# Guanylate cyclase activator 2B (GUCA2B) in Homo sapiens

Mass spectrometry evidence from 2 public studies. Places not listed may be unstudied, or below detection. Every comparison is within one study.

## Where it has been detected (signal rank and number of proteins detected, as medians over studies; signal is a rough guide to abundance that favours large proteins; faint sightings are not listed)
  urine — rank 1100 of 2100 (2 studies, 1000 to 1200)

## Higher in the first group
  urine of adult people; CKD stage 5 vs healthy controls: 43× (n=6)
  urine of adult people; CKD stage 5 vs CKD stage 1: 28× (n=9)